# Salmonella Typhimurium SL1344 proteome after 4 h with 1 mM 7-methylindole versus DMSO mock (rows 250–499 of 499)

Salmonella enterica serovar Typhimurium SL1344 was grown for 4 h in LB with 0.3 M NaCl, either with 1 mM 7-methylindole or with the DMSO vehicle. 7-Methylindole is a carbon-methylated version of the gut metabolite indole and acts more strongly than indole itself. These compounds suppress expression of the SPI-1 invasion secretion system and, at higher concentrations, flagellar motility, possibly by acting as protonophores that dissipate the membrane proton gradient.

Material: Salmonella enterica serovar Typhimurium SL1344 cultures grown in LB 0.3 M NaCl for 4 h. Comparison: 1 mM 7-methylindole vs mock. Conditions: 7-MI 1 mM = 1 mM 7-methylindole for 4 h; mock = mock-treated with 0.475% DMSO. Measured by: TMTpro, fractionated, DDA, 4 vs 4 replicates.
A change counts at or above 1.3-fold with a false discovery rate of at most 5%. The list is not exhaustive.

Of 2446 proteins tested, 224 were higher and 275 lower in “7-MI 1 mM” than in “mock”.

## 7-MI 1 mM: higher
• ybhO hypothetical phospholipase [1.5×]
• smvA methyl viologen resistance protein SmvA [1.5×]
• yojI hypothetical ABC transporter ATP-binding protein [1.5×]
• rsd hypothetical regulatory protein [1.5×]
• yiaD hypothetical outer membrane protein [1.5×]
• purA adenylosuccinate synthetase [1.5×]
• argDb acetylornithine aminotransferase [1.5×]
• ygdR possible lipoprotein [1.5×]
• yjdC hypothetical transcriptional regulator [1.5×]
• nfi hypothetical endonuclease [1.5×]
• ldcC lysine decarboxylase [1.5×]
• FQ312003.1_prot_CBW17339.1_1240 exported protein [1.5×]
• entE 2,3-dihydroxybenzoate-AMP ligase [1.5×]
• acrR potential acrAB operon repressor [1.5×]
• exbD biopolymer transport ExbD protein [1.5×]
• yeaG conserved hypothetical protein [1.5×]
• ymfB hypothetical mutT family protein [1.5×]
• miaA tRNA delta-2-isopentenylpyrophosphate (IPP) transferase [1.4×]
• cfa cyclopropane-fatty-acyl-phospholipid synthase [1.4×]
• FQ312003.1_prot_CBW17874.1_1779 conserved hypothetical protein [1.4×]
• yqiC conserved hypothetical protein [1.4×]
• orf319 hypothetical pathogenicity island protein [1.4×]
• FQ312003.1_prot_CBW17668.1_1572 hypothetical protein [1.4×]
• hpaE 5-carboxymethyl-2-hydroxymuconate semialdehyde dehydrogenase (ec 1.2.1.-) (chms dehy [1.4×]
• gltJ glutamate/aspartate transport system permease protein GltJ [1.4×]
• yfdC hypothetical membrane protein [1.4×]
• yfjG conserved hypothetical protein [1.4×]
• gltL glutamate/aspartate transport ATP-binding protein GltL [1.4×]
• exbB biopolymer transport ExbB protein [1.4×]
• yhbW possible monooxygenase [1.4×]
• glgX glycogen operon protein [1.4×]
• yibF hypothetical glutathione transferase [1.4×]
• FQ312003.1_prot_CBW19739.1_3649 hypothetical sugar kinase [1.4×]
• udhA possible pyridine nucleotide-disulphide oxidoreductase [1.4×]
• sufS hypothetical amintransferase [1.4×]
• yjgB hypothetical alcohol dehydrogenase [1.4×]
• potF putrescine-binding periplasmic protein precursor [1.4×]
• clpB ClpB protein (heat shock pr [1.4×]
• yfhP conserved hypothetical protein [1.4×]
• ybiV(1) conserved hypothetical protein [1.4×]
• yiaJ hypothetical transcriptional regulator [1.4×]
• treR trehalose operon repressor [1.4×]
• ypfG hypothetical exported protein [1.4×]
• ygaE hypothetical transcriptional regulator [1.4×]
• yadF carbonic anhydrase [1.4×]
• envZ two-component sensor kinase EnvZ [1.4×]
• FQ312003.1_prot_CBW17649.1_1553 conserved hypothetical protein [1.4×]
• avtA valine--pyruvate aminotransferase [1.4×]
• FQ312003.1_prot_CBW16447.1_347 hypothetical cation efflux pump [1.4×]
• aceA isocitrate lyase [1.4×]
• yehZ hypothetical periplasmic protein [1.4×]
• deoA thymidine phosphorylase [1.4×]
• yajO hypothetical oxidoreductase [1.4×]
• hemF Coproporphyrinogen III oxidase, aerobic [1.4×]
• dkgA 2,5-diketo-D-gluconic acid reductase A [1.4×]
• adhC alcohol dehydrogenase class III (ec 1.1.1.1) (glutathione-dependent formaldehyde deh [1.4×]
• grxB glutaredoxin 2 [1.4×]
• hisG ATP phosphoribosyltransferase [1.4×]
• FQ312003.1_prot_CBW16455.1_355 probable terminal oxidase subunit I [1.4×]
• mdaB hypothetical oxidoreductase [1.4×]
• ybjP probable lipoprotein [1.3×]
• wrbA trp repressor binding protein [1.3×]
• FQ312003.1_prot_CBW17096.1_997 conserved hypothetical protein [1.3×]
• yghU possible transferase [1.3×]
• ldhA D-lactate dehydrogenase [1.3×]
• tpiA triosephosphate isomerase [1.3×]
• ydcW hypothetical aldehyde dehydrogenase [1.3×]
• msyB acidic protein MsyB [1.3×]
• fepA ferrienterobactin receptor precursor [1.3×]
• FQ312003.1_prot_CBW19205.1_3113 conserved hypothetical protein [1.3×]
• cyoA cytochrome o ubiquinol oxidase subunit II [1.3×]
• cpxR two-component response regulatory protein [1.3×]
• dkgB hypothetical oxidoreductase [1.3×]
• cpxA two-component sensor kinase protein [1.3×]
• serB hypothetical phosphoserine phosphatase [1.3×]
• ycfQ hypothetical TetR-family regulatory protein [1.3×]
• pgi glucose-6-phosphate isomerase [1.3×]
• pfkB 6-phosphofructokinase isozyme [1.3×]
• ybaW conserved hypothetical protein [1.3×]
• yjgA conserved hypothetical protein [1.3×]
• apaG CorD protein [1.3×]
• menG menaquinone biosynthesis protein [1.3×]
• glgB 1,4-alpha-glucan branching [1.3×]
• qor quinone oxidoreductase [1.3×]
• hisC histidinol-phosphate aminotransferase (imidazole) [1.3×]
• cysQ cysQ protein [1.3×]
• FQ312003.1_prot_CBW19831.1_3742 hypothetical secreted protein [1.3×]
• yjbQ conserved hypothetical protein [1.3×]
• FQ312003.1_prot_CBW18248.1_2154 hypothetical n-hydroxybenzoate hydroxylase [1.3×]
• yccJ conserved hypothetical protein [1.3×]
• yjjV conserved hypothetical protein [1.3×]
• yadB glutamyl-tRNA synthetase-related protein [1.3×]
• sodCb copper-zinc superoxide dismutase [1.3×]
• sseK1 Type III secretion system effector protein [1.3×]
• osmE osmotically inducible lipoprotein E precursor [1.3×]
• sucD succinyl-CoA synthetase alpha chain [1.3×]
• groEL GroEL protein [1.3×]
• mltB membrane-bound lytic transglycosylase B precursor [1.3×]
• yheT conserved hypothetical protein [1.3×]
• aidB probable acyl Co-A dehydrogenase [1.3×]

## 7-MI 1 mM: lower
• cheA chemotaxis protein CheA [1.8×]
• cstAa carbon starvation protein A [1.8×]
• pgtE outer membrane protease E [1.7×]
• nupG nucleoside permease nupg (nucleoside-transport system protein) [1.7×]
• FQ312003.1_prot_CBW19324.1_3233 PTS system fructose-specific EIIbc component [1.7×]
• pgtB phosphoglycerate transport system sensor protein PgtB [1.7×]
• cbiL cobalt-precorrin-2 C(20)-methyltransferase [1.7×]
• pspE bacteriophage shock protein E precursor [1.7×]
• ccmG2 cytochrome C-type biogenesis protein [1.7×]
• allA ureidoglycolate hydrolase [1.7×]
• FQ312003.1_prot_CBW19660.1_3570 hypothetical phosphosugar-binding protein [1.7×]
• FQ312003.1_prot_CBW20482.1_4396 hypothetical membrane protein [1.7×]
• cysA sulphate transport ATP-binding protein CysA [1.7×]
• ycbB hypothetical exported protein [1.7×]
• hypC hydrogenase isoenzymes formation protein HypC [1.7×]
• ydjN hypothetical sodium:dicarboxylate symporter [1.7×]
• pyrB aspartate carbamoyltransferase catalytic subunit [1.7×]
• fliD flagellar hook associated protein (FliD) [1.7×]
• flgL flagellar hook-associated protein 3 [1.7×]
• mdoB hypothetical phosphoglycerol transferase [1.7×]
• ybaL hypothetical transport protein [1.7×]
• glpC anaerobic glycerol-3-phosphate dehydrogenase subunit C [1.7×]
• rnk regulator of nucleoside diphosphate kinase [1.7×]
• srfB virulence protein [1.7×]
• FQ312003.1_prot_CBW16943.1_844 hypothetical membrane protein [1.6×]
• FQ312003.1_prot_CBW17967.1_1872 hypothetical exported protein [1.6×]
• carB carbamoyl-phosphate synthase [1.6×]
• ycgR conserved hypothetical protein [1.6×]
• flgM negative regulator of flagellin synthesis (anti-sigma factor) [1.6×]
• ychM hypothetical sulphate transporter [1.6×]
• cheB Chemotaxis response regulator protein-glutamate methylesterase [1.6×]
• cbiC precorrin-8X methylmutase [1.6×]
• pmrF hypothetical lipopolysaccharide modification protein [1.6×]
• FQ312003.1_prot_CBW17331.1_1232 hypothetical exported protein [1.6×]
• yfeC conserved hypothetical protein [1.6×]
• cydB cytochrome d ubiquinol oxidase subunit II [1.6×]
• sdaB L-serine dehydratase 2 (L-serine deaminase 2) [1.6×]
• lctP L-lactate permease [1.6×]
• btuB vitamin B12 receptor protein [1.6×]
• pagP antimicrobial peptide resistance and lipid A acylation protein [1.6×]
• ompW hypothetical outer membrane protein [1.6×]
• traT conjugative transfer, surface exclusion protein [1.6×]
• lrhA NADH dehydrogenase operon transcriptional regulator [1.6×]
• mglB D-galactose-binding periplasmic protein precursor [1.6×]
• nanE hypothetical N-acetylmannosamine-6-phosphate 2-epimerase 2 (ec 5.1.3.9) (mannac-6-p epimerase 2) [1.6×]
• FQ312003.1_prot_CBW18371.1_2277 conserved hypothetical protein [1.6×]
• corA magnesium and cobalt transport protein [1.6×]
• modA molybdate-binding periplasmic protein precursor [1.6×]
• nanT hypothetical sialic acid transporter [1.6×]
• SC4B5.11c hypothetical formate dehydrogenase H [1.6×]
• FQ312003.1_prot_CBW19657.1_3567 L-asparginase [1.6×]
• pocR pdu/cob regulatory protein PocR [1.6×]
• FQ312003.1_prot_CBW20521.1_4435 hypothetical inner membrane protein [1.5×]
• yfbE hypothetical lipopolysaccharide biosynthesis protein [1.5×]
• trg methyl-accepting chemotaxis protein III (mcp-iii) (ribose and galactose chemoreceptor protein) [1.5×]
• assT probable arylsulfate sulfotransferase [1.5×]
• argI ornithine carbamoyltransferase [1.5×]
• arnT melittin resistance protein PqaB [1.5×]
• carA carbamoyl-phosphate synthase small chain [1.5×]
• cbiT precorrin-8W decarboxylase [1.5×]
• agp glucose-1-phosphatase precursor (G1Pase), secreted [1.5×]
• FQ312003.1_prot_CBW19229.1_3137 hypothetical protein [1.5×]
• FQ312003.1_prot_CBW19849.1_3760 probable permease [1.5×]
• glpQ glycerophosphoryl diester phosphodiesterase periplasmic precursor [1.5×]
• FQ312003.1_prot_CBW17864.1_1769 hypothetical exported protein [1.5×]
• pckA phosphoenolpyruvate carboxykinase [1.5×]
• pntA pyridine nucleotide transhydrogenase subunit-alpha [1.5×]
• cheM methyl-accepting chemotaxis protein II [1.5×]
• flgE flagellar hook protein FlgE [1.5×]
• FQ312003.1_prot_CBW17293.1_1194 conserved hypothetical protein [1.5×]
• glpT glycerol-3-phosphate transporter [1.5×]
• dgkA diacylglycerol kinase [1.5×]
• srfC virulence protein [1.5×]
• FQ312003.1_prot_CBW20095.1_4008 hypothetical protein [1.5×]
• exuT hexuronate transporter [1.5×]
• cpdB 2',3'-cyclic-nucleotide 2'-phosphodiesterase [1.5×]
• dctA C4-dicarboxylate transport protein [1.5×]
• garRb 2-hydroxy-3-oxopropionate reductase [1.5×]
• cbiD Putative cobalt-precorrin-6A synthase [1.5×]
• glpA anaerobic glycerol-3-phosphate dehydrogenase subunit A [1.5×]
• FQ312003.1_prot_CBW18540.1_2447 hypothetical protein [1.5×]
• tdcG L-serine dehydratase [1.5×]
• HE654724.1_prot_CCF76766.1_58 putative carbonic anhydrase [1.4×]
• ushA UDP-sugar hydrolase [1.4×]
• ftn ferritin [1.4×]
• glpB Anaerobic glycerol-3-phosphate dehydrogenase subunit B [1.4×]
• ribB 3,4-dihydroxy-2-butanone 4-phosphate synthase [1.4×]
• yjhP conserved hypothetical protein [1.4×]
• rbsB D-ribose-binding periplasmic protein [1.4×]
• ydaO conserved hypothetical protein [1.4×]
• FQ312003.1_prot_CBW20328.1_4241 hypothetical anaerobic dimethyl sulfoxide reductase chain [1.4×]
• fimH FimH protein precursor [1.4×]
• slyA Transcriptional regulator slyA. [1.4×]
• yjdB hypothetical membrane protein [1.4×]
• yciL hypothetical pseudouridine synthase [1.4×]
• mglA galactoside transport atp-binding protein mgla [1.4×]
• yfcC hypothetical membrane protein [1.4×]
• sodB superoxide dismutase [1.4×]
• cspE cold shock-like protein cspE [1.4×]
• basS two-component sensor kinase [1.4×]
• envE hypothetical lipoprotein [1.4×]
• gatY tagatose-bisphosphate aldolase [1.4×]
• mrr Mrr restriction system protein [1.4×]
• hupB DNA-binding protein HU-beta [1.4×]
• tsr methyl-accepting chemotaxis protein [1.4×]
• pyrC Dihydroorotase [1.4×]
• FQ312003.1_prot_CBW18695.1_2603 predicted bacteriophage protein [1.4×]
• yigQ hypothetical exported protein [1.4×]
• frdB fumarate reductase, iron-sulfur protein [1.4×]
• edd 6-phosphogluconate dehydratase [1.4×]
• frdA fumarate reductase, flavoprotein subunit [1.4×]
• rpsL 30S ribosomal subunit protein S12 [1.4×]
• uppS undecaprenyl pyrophosphate synthetase [1.4×]
• cysH Phosphoadenosine phosphosulfate reductase [1.4×]
• rpl20 50S ribosomal protein L20. Chloroplast 50S ribosomal protein L20. [1.3×]
• aspA aspartate ammonia-lyase [1.3×]
• FQ312003.1_prot_CBW16422.1_322 conserved hypothetical protein [1.3×]
• yhjL hypothetical polysaccharide biosynthesis protein subunit C [1.3×]
• yciT hypothetical regulatory protein [1.3×]
• mipA hypothetical outer membrane protein [1.3×]
• cobT Nicotinate-nucleotide--dimethylbenzimidazole phosphoribosyltransferase [1.3×]
• rpsQ 30S ribosomal subunit protein S17 [1.3×]
• sspB stringent starvation protein B [1.3×]
• rplX 50S ribosomal subunit protein L24 [1.3×]
• yciH hypothetical translation initiaiton factor [1.3×]
• zntA heavy metal-transporting ATPase [1.3×]
• rpsK 30S ribosomal subunit protein S11 [1.3×]
• hypD hydrogenase isoenzymes formation protein HypD [1.3×]
• FQ312003.1_prot_CBW16655.1_555 conserved hypothetical protein [1.3×]
• pheP phenylalanine-specific permease [1.3×]
• mutH DNA mismatch repair protein mutH [1.3×]
• yeeI conserved hypothetical protein [1.3×]
• pntB pyridine nucleotide transhydrogenase subunit-beta [1.3×]
• rbsK ribokinase [1.3×]
• ydcP hypothetical peptidase [1.3×]
• rplY 50s ribosomal protein L25 [1.3×]
• sfbA lipoprotein [1.3×]
• fdnG formate dehydrogenase N (nitrate-inducible, alpha subunit) [1.3×]
• cspD cold shock-like protein CspD [1.3×]
• rpmG 50S ribosomal subunit protein L33 [1.3×]
• hdeB hypothetical secreted protein [1.3×]
• rplV 50s ribosomal protein l22 [1.3×]
• pflF hypothetical formate acetyltransferase 3 [1.3×]
• pliC hypothetical secreted protein [1.3×]
• rpmD 50S ribosomal subunit protein L30 [1.3×]
• hemA Glutamyl-tRNA reductase [1.3×]
• rplO 50S ribosomal subunit protein L15 [1.3×]
• hfq host factor-I protein(HF-I) [1.3×]
• hypE hydrogenase isoenzymes formation protein HypE [1.3×]
• pyrD dihydroorotate dehydrogenase [1.3×]